Cupriavidus metallidurans Ribosomal protein uS12 methylthiotransferase RimO (rimO)

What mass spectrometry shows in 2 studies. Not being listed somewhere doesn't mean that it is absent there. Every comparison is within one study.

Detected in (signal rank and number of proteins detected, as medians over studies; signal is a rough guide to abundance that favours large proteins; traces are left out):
  cultured cells | #800 of 1900 (2 studies, 390 to 1200)

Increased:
  copper (5 days) vs untreated [Cupriavidus metallidurans CH34 cells in mineral water]: 4.2× (n=3)
  copper ions (4 days) vs untreated [Cupriavidus metallidurans CH34 cells in mineral water]: 4.4× (n=3)